Metabolites identified in maternal mouse cecum at embryonic day 17.5 (saline-injected)

The cecum, where much of the microbial fermentation of the mouse gut takes place, was collected from pregnant mice at embryonic day 17.5 that had received saline as controls for a maternal immune activation study. Compounds were named by matching fragment spectra to reference libraries.

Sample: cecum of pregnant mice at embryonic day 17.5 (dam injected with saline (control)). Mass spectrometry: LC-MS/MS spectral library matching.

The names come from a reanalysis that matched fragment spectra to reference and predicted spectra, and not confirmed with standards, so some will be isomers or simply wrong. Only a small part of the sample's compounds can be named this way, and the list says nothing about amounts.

  Cholic acid
  Diferuloylputrescine
  Equol
  Methionine
  Tyrosine

Equol is produced by gut bacteria from the soy isoflavone daidzein, and diferuloylputrescine is a plant-derived compound, so both most likely trace to the plant-based chow and its microbial processing. Cholic acid, a primary bile acid, was also matched.